PF3D7_1403700, Translocation associated membrane protein, putative in Plasmodium falciparum [Q8IM57]

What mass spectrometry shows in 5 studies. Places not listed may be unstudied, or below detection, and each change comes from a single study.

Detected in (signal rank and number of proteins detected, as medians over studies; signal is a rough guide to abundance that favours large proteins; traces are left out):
• gametocytes  no. 300 of 4300 (1 study)
• stage V gametocytes  no. 710 of 2300 (1 study)
• cultured cells  no. 1800 of 3800 (2 studies, 1500 to 2100)
• asexual blood stage (Plasmodium falciparum with Homo sapiens)  no. 3100 of 5900 (1 study)

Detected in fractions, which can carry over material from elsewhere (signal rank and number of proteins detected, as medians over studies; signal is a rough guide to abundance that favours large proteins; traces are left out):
• gametocytes, 45-60% sucrose fraction  no. 260 of 1700 (1 study)
• gametocytes, 35-45% sucrose fraction  no. 270 of 1700 (1 study)
• gametocytes, 25-35% sucrose fraction  no. 380 of 1600 (1 study)